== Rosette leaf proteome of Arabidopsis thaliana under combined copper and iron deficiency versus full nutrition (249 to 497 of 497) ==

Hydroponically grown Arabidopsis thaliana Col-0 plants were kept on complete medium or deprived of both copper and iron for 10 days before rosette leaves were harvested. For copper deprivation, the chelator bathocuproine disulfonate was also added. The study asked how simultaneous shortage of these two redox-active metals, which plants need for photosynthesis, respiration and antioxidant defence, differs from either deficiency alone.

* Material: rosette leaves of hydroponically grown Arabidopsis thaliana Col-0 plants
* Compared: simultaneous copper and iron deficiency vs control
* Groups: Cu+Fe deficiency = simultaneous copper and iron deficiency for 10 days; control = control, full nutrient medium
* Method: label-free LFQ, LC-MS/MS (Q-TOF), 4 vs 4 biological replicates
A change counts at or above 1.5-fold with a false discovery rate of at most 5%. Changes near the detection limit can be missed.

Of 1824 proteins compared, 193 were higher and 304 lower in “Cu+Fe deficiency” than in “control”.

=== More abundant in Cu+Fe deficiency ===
gene	protein	fold change	consistent replicates	q
RPN8A/RPN8B	26S proteasome non-ATPase regulatory subunit 7 homolog A	1.7×	4/4	0.003
PURA	Adenylosuccinate synthetase, chloroplastic	1.7×	4/4	0.0004
UBA1	Ubiquitin-activating enzyme E1 1	1.7×	4/4	0.0004
NAD-ME2	NAD-dependent malic enzyme 2, mitochondrial	1.7×	4/4	0.0004
EIF(ISO)4E	Eukaryotic translation initiation factor isoform 4E	1.7×	4/4	0.01
RPN5A/RPN5B	26S proteasome non-ATPase regulatory subunit 12 homolog A	1.7×	4/4	0.0007
MBF1A/MBF1B	Multiprotein-bridging factor 1a	1.7×	4/4	0.04
At5g20160	Ribosomal protein L7Ae/L30e/S12e/Gadd45 family protein	1.7×	4/4	0.002
SOT17	Cytosolic sulfotransferase 17	1.6×	4/4	0.0006
F24M12.40	soluble epoxide hydrolase	1.6×	4/4	0.003
PHB6	Prohibitin-6, mitochondrial	1.6×	4/4	0.0005
CDC48A/CDC48E/CDC48D	Cell division control protein 48 homolog A	1.6×	4/4	0.0004
At3g11930	AT3G11930 protein	1.6×	4/4	0.05
RABA1A	Ras-related protein RABA1a	1.6×	4/4	0.008
SDH1-1/SDH1-2	Succinate dehydrogenase [ubiquinone] flavoprotein subunit 1, mitochondrial	1.6×	4/4	0.001
TOM40-1	Mitochondrial import receptor subunit TOM40-1	1.6×	4/4	0.0008
TRA2	Aldolase-type TIM barrel family protein	1.6×	4/4	0.0007
PYRE-F	Uridine 5'-monophosphate synthase	1.6×	4/4	0.0009
IDH1	Isocitrate dehydrogenase [NAD] regulatory subunit 1, mitochondrial	1.6×	4/4	0.0009
RD21B	Probable cysteine protease RD21B	1.6×	4/4	0.01
KEA1	K(+) efflux antiporter 1, chloroplastic	1.6×	4/4	0.01
PHB2	Prohibitin-2, mitochondrial	1.6×	4/4	0.0005
At4g37550	AT4G37550 protein	1.6×	4/4	0.003
TIF3E1	Eukaryotic translation initiation factor 3 subunit E	1.6×	4/4	0.001
At2g30930	Expressed protein	1.6×	4/4	0.007
ARGAH2	Arginase 2, chloroplastic/mitochondrial	1.6×	4/4	0.006
AARE	Acylamino-acid-releasing enzyme	1.6×	4/4	0.006
MAB16.20	Alpha/beta-Hydrolases superfamily protein	1.6×	4/4	0.005
EBP1	ERBB-3 BINDING PROTEIN 1	1.6×	4/4	0.0004
GAL1	Galactokinase	1.6×	4/4	0.002
ALEU	Thiol protease aleurain	1.6×	4/4	0.002
MSBP1	Membrane steroid-binding protein 1	1.6×	4/4	0.0008
VTI11	Vesicle transport v-SNARE 11	1.6×	4/4	0.004
At1g09620	Leucine--tRNA ligase, cytoplasmic	1.6×	4/4	0.0007
ACLA-3	ATP-citrate synthase alpha chain protein 3	1.6×	4/4	0.0006
SYNC1	Asparagine--tRNA ligase, cytoplasmic 1	1.6×	4/4	0.008
MTG13.11	Low-density receptor-like protein	1.6×	4/4	0.0009
ASN2	Asparagine synthetase [glutamine-hydrolyzing] 2	1.6×	4/4	0.009
PYD2	Dihydropyrimidinase	1.6×	4/4	0.002
At1g09640	Probable elongation factor 1-gamma 1	1.6×	4/4	0.0004
SSL9	Protein STRICTOSIDINE SYNTHASE-LIKE 9	1.6×	3/3	0.006
TIP1-2	Aquaporin TIP1-2	1.6×	4/4	0.03
KETCH1	ARM repeat superfamily protein	1.6×	4/4	0.002
PUR2	Phosphoribosylamine--glycine ligase, chloroplastic	1.6×	4/4	0.002
VDAC1	Mitochondrial outer membrane protein porin 1	1.6×	4/4	0.0003
GRXS12	Monothiol glutaredoxin-S12, chloroplastic	1.6×	4/4	0.0004
At3g57890	TBCC domain-containing protein 1	1.6×	4/4	0.01
MDN11.10	2-oxoglutarate (2OG) and Fe(II)-dependent oxygenase superfamily protein	1.5×	4/4	0.02
APM1	Aminopeptidase M1	1.5×	4/4	0.001
CCT2	T-complex protein 1 subunit beta	1.5×	4/4	0.002
TUBB9	Tubulin beta-9 chain	1.5×	4/4	0.004
SBT1.7	Subtilisin-like protease SBT1.7	1.5×	4/4	0.003
IGPS	Indole-3-glycerol phosphate synthase, chloroplastic	1.5×	4/4	0.006
RD21A	Cysteine proteinase RD21A	1.5×	4/4	0.003
DAAT	D-amino-acid transaminase, chloroplastic	1.5×	4/4	0.02
CYTB5-E	Cytochrome b5 isoform E	1.5×	4/4	0.002
HSP70-10	Heat shock 70 kDa protein 10, mitochondrial	1.5×	4/4	0.002
TIM9	Mitochondrial import inner membrane translocase subunit TIM9	1.5×	4/4	0.001
CYP19-3	Peptidyl-prolyl cis-trans isomerase CYP19-3	1.5×	4/4	0.004
SAP2	Eukaryotic aspartyl protease family protein	1.5×	4/4	0.005
At5g27470	Serine--tRNA ligase, cytoplasmic	1.5×	4/4	0.0009
HOL1	Thiocyanate methyltransferase 1	1.5×	4/4	0.007
CYOP	Probable cytosolic oligopeptidase A	1.5×	4/4	0.009
B''GAMMA/B''BETA	Probable serine/threonine protein phosphatase 2A regulatory subunit B''gamma	1.5×	2/2	0.03
ENO2	Bifunctional enolase 2/transcriptional activator	1.5×	4/4	0.0004
SEH	soluble epoxide hydrolase	1.5×	4/4	0.02
HSP70-15	Heat shock 70 kDa protein 15	1.5×	4/4	0.0007
TOM20-2	Mitochondrial import receptor subunit TOM20-2	1.5×	3/3	0.01
TAT	Tyrosine aminotransferase	1.5×	4/4	0.02
TMN12	Transmembrane 9 superfamily member 12	1.5×	3/3	0.03

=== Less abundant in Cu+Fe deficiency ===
gene	protein name	fold change	consistent replicates	q
RAF1.1	Rubisco accumulation factor 1.1, chloroplastic	2×	4/4	0.0004
LHCB6	Chlorophyll a-b binding protein, chloroplastic	2×	4/4	0.004
psbE	Cytochrome b559 subunit alpha	2×	4/4	0.002
RPS17	Small ribosomal subunit protein uS17c	2×	4/4	0.0004
RPL31	Large ribosomal subunit protein bL31c	2×	4/4	0.0003
RPL18AB/RPL18AD	Large ribosomal subunit protein eL20y	2×	3/3	0.03
At2g10940	At2g10940/F15K19.1	2×	4/4	0.009
CHLM	Magnesium protoporphyrin IX methyltransferase, chloroplastic	2×	4/4	0.0003
PSBO2	Oxygen-evolving enhancer protein 1-2, chloroplastic	2×	4/4	0.0007
RPL29	Large ribosomal subunit protein uL29c	2×	4/4	0.004
LLP	Lectin-like protein	2×	4/4	0.001
SKL1	Probable inactive shikimate kinase like 1, chloroplastic	2×	4/4	0.0003
CHLP	Geranylgeranyl diphosphate reductase, chloroplastic	2×	4/4	0.001
RPS13	Small ribosomal subunit protein uS13c	2×	4/4	0.001
ISPH	4-hydroxy-3-methylbut-2-enyl diphosphate reductase, chloroplastic	1.9×	2/2	0.006
ABCI8	Iron-sulfur cluster assembly SufBD family protein ABCI8, chloroplastic	1.9×	2/2	0.02
MED24.18	Thioredoxin family protein	1.9×	4/4	0.002
CURT1B	Protein CURVATURE THYLAKOID 1B, chloroplastic	1.9×	4/4	0.0002
RPL3A	Large ribosomal subunit protein uL3c	1.9×	4/4	0.0002
At5g42765	Plasma membrane fusion protein	1.9×	4/4	0.0009
RPL9	Large ribosomal subunit protein bL9c	1.9×	4/4	0.002
ACP1	Acyl carrier protein 1, chloroplastic	1.9×	2/2	0.003
PNSL2	Photosynthetic NDH subunit of lumenal location 2, chloroplastic	1.9×	3/3	0.002
BSK1	Serine/threonine-protein kinase BSK1	1.9×	3/3	0.04
RPL17	Large ribosomal subunit protein bL17c	1.9×	4/4	0.0002
GATC	Glutamyl-tRNA(Gln) amidotransferase subunit C, chloroplastic/mitochondrial	1.9×	4/4	0.003
SAM2	S-adenosylmethionine synthase 2	1.9×	4/4	0.005
RPL13	Large ribosomal subunit protein uL13c	1.9×	4/4	0.0004
RPL5	Large ribosomal subunit protein uL5c	1.9×	4/4	0.0003
At4g11175	Translation initiation factor IF-1, chloroplastic	1.9×	4/4	0.001
PNSB1	Photosynthetic NDH subunit of subcomplex B 1, chloroplastic	1.9×	4/4	0.0004
PMDH2	Malate dehydrogenase 2, peroxisomal	1.9×	4/4	0.0001
AHB2	Anaerobic nitrite reductase AHB2	1.9×	4/4	0.0004
RPL6	Large ribosomal subunit protein uL6c	1.9×	4/4	0.0002
MIF21.11	indole-3-glycerol-phosphate synthase	1.9×	3/3	0.004
RD29A	Low-temperature-induced 78 kDa protein	1.9×	4/4	0.01
LHCB4.2	Chlorophyll a-b binding protein CP29.2, chloroplastic	1.9×	4/4	0.02
APE1		1.9×	2/2	0.003
HEME2	Uroporphyrinogen decarboxylase 2, chloroplastic	1.8×	4/4	0.0002
RPS2B/RPS2A	Small ribosomal subunit protein uS5y/uS5u/uS5v	1.8×	3/3	0.004
RPL35AB	Large ribosomal subunit protein eL33z	1.8×	3/3	0.01
FIP	AT5g02160	1.8×	4/4	0.005
At2g45060	Alanine-tRNA ligase	1.8×	4/4	0.02
At5g47190	Large ribosomal subunit protein bL19cy	1.8×	4/4	0.004
RPL13B	Large ribosomal subunit protein eL13z	1.8×	4/4	0.03
LHCB4.1	Chlorophyll a-b binding protein CP29.1, chloroplastic	1.8×	4/4	0.01
FBA5	Fructose-bisphosphate aldolase 5, cytosolic	1.8×	4/4	0.0001
At1g03680	Thioredoxin M1, chloroplastic	1.8×	4/4	0.0002
CP29A	29 kDa ribonucleoprotein, chloroplastic	1.8×	4/4	0.01
ndhH	NAD(P)H-quinone oxidoreductase subunit H, chloroplastic	1.8×	4/4	0.007
PSRP2	Small ribosomal subunit protein cS22	1.8×	4/4	0.0008
LHCB1.3/LHCB1.2/LHCB1.1	Chlorophyll a-b binding protein 1, chloroplastic	1.8×	4/4	0.002
FNRL	F9L1.8 protein	1.8×	4/4	0.0004
RPL12C/RPL12A	Large ribosomal subunit protein bL12cx	1.8×	4/4	0.003
STIC2	Nucleoid-associated protein At2g24020, chloroplastic	1.8×	4/4	0.0004
PRFB1	Peptide chain release factor PrfB1, chloroplastic	1.8×	4/4	0.0009
LHB1B1	Chlorophyll a-b binding protein, chloroplastic	1.8×	4/4	0.001
LFNR1	Ferredoxin--NADP reductase, leaf isozyme 1, chloroplastic	1.8×	4/4	0.0002
KAT5	3-ketoacyl-CoA thiolase 5, peroxisomal	1.8×	4/4	0.002
FLU	Protein FLUORESCENT IN BLUE LIGHT, chloroplastic	1.8×	4/4	0.0004
IPMS1	2-isopropylmalate synthase 1, chloroplastic	1.8×	4/4	0.0004
PDF1B	Peptide deformylase 1B, chloroplastic/mitochondrial	1.8×	4/4	0.002
RPL24	Large ribosomal subunit protein uL24c	1.8×	4/4	0.0004
THI1	Thiamine thiazole synthase, chloroplastic	1.8×	4/4	0.0004
At5g14910	AT5g14910/F2G14_30	1.8×	4/4	0.002
CURT1A	Protein CURVATURE THYLAKOID 1A, chloroplastic	1.8×	4/4	0.0004
RPS20	Small ribosomal subunit protein bS20c	1.8×	4/4	0.0002
RPL21	Large ribosomal subunit protein bL21c	1.8×	4/4	0.001
FUM2	Fumarate hydratase 2	1.8×	4/4	0.01
psbC	Photosystem II CP43 reaction center protein	1.8×	4/4	0.007
FKBP19	Peptidyl-prolyl cis-trans isomerase FKBP19, chloroplastic	1.8×	4/4	0.001
LHCB5	Chlorophyll a-b binding protein CP26, chloroplastic	1.8×	4/4	0.0009
AED3	Aspartyl protease AED3	1.8×	4/4	0.0004
FAP1	Fatty-acid-binding protein 1	1.8×	4/4	0.002
At1g29670	GDSL esterase/lipase At1g29670	1.8×	4/4	0.003
RPS9	Small ribosomal subunit protein uS9c	1.8×	4/4	0.002
rpl14	Large ribosomal subunit protein uL14c	1.8×	4/4	0.0002
GGPPS1	Heterodimeric geranylgeranyl pyrophosphate synthase large subunit 1, chloroplastic	1.8×	4/4	0.006
DEGP1	Protease Do-like 1, chloroplastic	1.7×	4/4	0.003
ISPD	2-C-methyl-D-erythritol 4-phosphate cytidylyltransferase, chloroplastic	1.7×	3/3	0.0008
ATP1	Probable pterin-4-alpha-carbinolamine dehydratase, chloroplastic	1.7×	4/4	0.03
ATPC1	ATP synthase gamma chain 1, chloroplastic	1.7×	4/4	0.0001
LHCB3	Chlorophyll a-b binding protein 3, chloroplastic	1.7×	4/4	0.0008
RPL4D	Large ribosomal subunit protein uL4y	1.7×	4/4	0.04
OMT1	Flavone 3'-O-methyltransferase 1	1.7×	4/4	0.0009
COR15A	Protein COLD-REGULATED 15A, chloroplastic	1.7×	4/4	0.002
At3g46030/At5g22880/At1g07790/…	Histone H2B.7	1.7×	4/4	0.02
CYP18-3	Peptidyl-prolyl cis-trans isomerase CYP18-3	1.7×	4/4	0.001
CAM4/CAM1	Calmodulin-4	1.7×	4/4	0.04
CHLI2	Magnesium-chelatase subunit ChlI-2, chloroplastic	1.7×	4/4	0.003
CSP41A	Chloroplast stem-loop binding protein of 41 kDa a, chloroplastic	1.7×	4/4	0.0001
GLB1	Nitrogen regulatory protein P-II homolog	1.7×	4/4	0.03
RPS10	Small ribosomal subunit protein uS10c	1.7×	4/4	0.0009
PDH-E1 ALPHA	Pyruvate dehydrogenase E1 component subunit alpha-3, chloroplastic	1.7×	4/4	0.001
SAM1	S-adenosylmethionine synthase 1	1.7×	4/4	0.002
RBCS-1A	Ribulose bisphosphate carboxylase small subunit 1A, chloroplastic	1.7×	4/4	0.001
FFC	Signal recognition particle subunit SRP54, chloroplastic	1.7×	4/4	0.0004
At2g07698	ATP synthase subunit alpha	1.7×	3/3	0.005
ATHX	Thioredoxin X, chloroplastic	1.7×	4/4	0.0006
rpl22	Large ribosomal subunit protein uL22c	1.7×	4/4	0.003
LIL3.2	Light-harvesting complex-like protein 3 isotype 2, chloroplastic	1.7×	2/2	0.01
RPS1	Small ribosomal subunit protein bS1c	1.7×	4/4	0.002
RPS8A	Small ribosomal subunit protein eS8z	1.7×	4/4	0.05
RPL15	Large ribosomal subunit protein uL15c	1.7×	4/4	0.0004
UGD3	UDP-glucose 6-dehydrogenase 3	1.7×	4/4	0.005
PSBQ1	Oxygen-evolving enhancer protein 3-1, chloroplastic	1.7×	4/4	0.003
OASB	Cysteine synthase, chloroplastic/chromoplastic	1.7×	4/4	0.0006
FTSZ1	Cell division protein FtsZ homolog 1, chloroplastic	1.7×	4/4	0.0007
At5g35170	Adenylate kinase 5, chloroplastic	1.7×	4/4	0.01
RPL4	Large ribosomal subunit protein uL4c	1.7×	4/4	0.0007
RPL27AB/RPL27AC	Large ribosomal subunit protein uL15y	1.6×	4/4	0.04
GLO1	Glycolate oxidase 1	1.6×	4/4	0.0004
ISPG	4-hydroxy-3-methylbut-2-en-1-yl diphosphate synthase (ferredoxin), chloroplastic	1.6×	4/4	0.001
PSB27-1	Photosystem II repair protein PSB27-H1, chloroplastic	1.6×	4/4	0.002
RPL11	Large ribosomal subunit protein uL11c	1.6×	4/4	0.0004
SVB	At1g56580/F25P12_18	1.6×	2/2	0.05
ATPD	ATP synthase subunit delta, chloroplastic	1.6×	4/4	0.001
RCA	Ribulose bisphosphate carboxylase/oxygenase activase, chloroplastic	1.6×	4/4	0.0002
PDH-E1 BETA/E1-BETA-2	Pyruvate dehydrogenase E1 component subunit beta-2, chloroplastic	1.6×	4/4	0.01
ACP4	Acyl carrier protein 4, chloroplastic	1.6×	4/4	0.0007
At1g49750	At1g49750	1.6×	4/4	0.002
At1g54690/At1g08880	Probable histone H2AXb	1.6×	4/4	0.004
XTH6	Probable xyloglucan endotransglucosylase/hydrolase protein 6	1.6×	3/3	0.01
FBA2	Fructose-bisphosphate aldolase 2, chloroplastic	1.6×	4/4	0.0004
CHL	Chloroplastic lipocalin	1.6×	4/4	0.0009
OVA6	Proline--tRNA ligase, chloroplastic/mitochondrial	1.6×	4/4	0.009
At5g52970	Thylakoid lumenal 15.0 kDa protein 2, chloroplastic	1.6×	4/4	0.001
rpl2-A	Large ribosomal subunit protein uL2cz/uL2cy	1.6×	4/4	0.002
CYP20-3	Peptidyl-prolyl cis-trans isomerase CYP20-3, chloroplastic	1.6×	4/4	0.003
ALS	Acetolactate synthase, chloroplastic	1.6×	2/2	0.03
HTR2/At5g65350	Histone H3.1	1.6×	4/4	0.04
IPS1/IPS3	Inositol-3-phosphate synthase isozyme 1	1.6×	3/3	0.008
HHL1	Protein HHL1, chloroplastic	1.6×	4/4	0.004
HCF173	Protein HIGH CHLOROPHYLL FLUORESCENCE PHENOTYPE 173, chloroplastic	1.6×	2/2	0.004
ABCI7	Protein ABCI7, chloroplastic	1.6×	3/3	0.003
RPL1	Large ribosomal subunit protein uL1c	1.6×	4/4	0.004
PSA3	Photosystem I assembly factor PSA3, chloroplastic	1.6×	4/4	0.0009
atpA	ATP synthase subunit alpha, chloroplastic	1.6×	4/4	0.0004
ACO3	Aconitate hydratase 3, mitochondrial	1.6×	4/4	0.007
RPE	Ribulose-5-phosphate-3-epimerase, chloroplastic	1.6×	4/4	0.0007
FTSZ2-1	Cell division protein FtsZ homolog 2-1, chloroplastic	1.6×	4/4	0.0006
rps2	Small ribosomal subunit protein uS2c	1.6×	4/4	0.03
At4g02530	Thylakoid lumenal 16.5 kDa protein, chloroplastic	1.6×	4/4	0.0006
atpB	ATP synthase subunit beta, chloroplastic	1.6×	4/4	0.0004
At3g02730	Thioredoxin F1, chloroplastic	1.6×	4/4	0.002
F13G24.260	Furry	1.6×	4/4	0.0006
FC2	Ferrochelatase-2, chloroplastic	1.6×	4/4	0.01
WLIM1	LIM domain-containing protein WLIM1	1.6×	3/3	0.05
HEMB1	Delta-aminolevulinic acid dehydratase 1, chloroplastic	1.6×	4/4	0.0006
MLP423	MLP-like protein 423	1.6×	4/4	0.003
MPH1	Protein MAINTENANCE OF PSII UNDER HIGH LIGHT 1	1.6×	4/4	0.005
RP1	Pyruvate, phosphate dikinase regulatory protein 1, chloroplastic	1.6×	4/4	0.001
OASA1	Cysteine synthase 1	1.6×	4/4	0.0004
AK2/AK3	Aspartokinase 2, chloroplastic	1.6×	4/4	0.008
rpl20	Large ribosomal subunit protein bL20c	1.6×	4/4	0.008
CPEFG	Elongation factor G, chloroplastic	1.6×	4/4	0.0004
At2g26340	DUF7880 domain-containing protein	1.6×	4/4	0.002
rbcL	Ribulose bisphosphate carboxylase large chain	1.6×	4/4	0.0008
AAE7	Acetate/butyrate--CoA ligase AAE7, peroxisomal	1.6×	4/4	0.02
CSP41B	Chloroplast stem-loop binding protein of 41 kDa b, chloroplastic	1.5×	4/4	0.04
PER12	Peroxidase 12	1.5×	4/4	0.003
OHP2	Light-harvesting complex-like protein OHP2, chloroplastic	1.5×	4/4	0.0007
ZEP	Zeaxanthin epoxidase, chloroplastic	1.5×	4/4	0.002
DEGP2	Protease Do-like 2, chloroplastic	1.5×	4/4	0.007
GLO2	Glycolate oxidase 2	1.5×	4/4	0.0007
At4g36150	ADP-ribosyl cyclase/cyclic ADP-ribose hydrolase	1.5×	3/3	0.03
GSA2	Glutamate-1-semialdehyde 2,1-aminomutase 2, chloroplastic	1.5×	4/4	0.002
GSTL2	Glutathione S-transferase L2, chloroplastic	1.5×	4/4	0.003
UCRQ-1/UCRQ-2	Cytochrome b-c1 complex subunit 8-1, mitochondrial	1.5×	3/3	0.03
CYTB5-D	Cytochrome B5 isoform D	1.5×	4/4	0.001
RPL10	Large ribosomal subunit protein uL10c	1.5×	4/4	0.003
MP3	Probable steroid-binding protein 3	1.5×	4/4	0.003
CP33	RNA-binding protein CP33, chloroplastic	1.5×	4/4	0.002
NIA2	Nitrate reductase [NADH] 2	1.5×	4/4	0.05
At1g01170	At1g01170	1.5×	4/4	0.03
DRT112	Plastocyanin major isoform, chloroplastic	1.5×	4/4	0.006
PAP12	Probable plastid-lipid-associated protein 12, chloroplastic	1.5×	4/4	0.006
SVR3	Elongation factor family protein	1.5×	4/4	0.04
atpE	ATP synthase epsilon chain, chloroplastic	1.5×	4/4	0.0004